**Daphnia magna APZ42_016345 (Aspartate aminotransferase)**

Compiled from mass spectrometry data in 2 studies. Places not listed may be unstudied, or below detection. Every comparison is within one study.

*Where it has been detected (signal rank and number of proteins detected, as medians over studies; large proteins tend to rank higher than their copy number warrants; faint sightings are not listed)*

• whole body; #230 of 4400 (1 study)
• whole organism; #200 of 2300 (1 study)
• gut; #320 of 5000 (1 study)